**Cellular repressor of E1A stimulated genes 1 (CREG1), Canis lupus**

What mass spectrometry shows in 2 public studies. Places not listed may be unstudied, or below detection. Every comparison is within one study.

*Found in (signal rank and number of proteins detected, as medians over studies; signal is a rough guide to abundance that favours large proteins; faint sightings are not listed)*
- cerebrospinal fluid	rank 260 of 1000 (1 study)
- endothelial colony-forming cells	rank 4600 of 7200 (1 study)

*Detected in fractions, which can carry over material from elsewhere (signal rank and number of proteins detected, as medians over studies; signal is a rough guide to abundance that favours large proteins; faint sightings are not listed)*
- cerebrospinal fluid, depleted of abundant proteins	rank 230 of 1100 (1 study)

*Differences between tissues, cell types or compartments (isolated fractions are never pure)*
- SEC fraction 3 (EV-enriched) vs intact CSF — pooled cerebrospinal fluid from dogs — 5.8× lower (n=3)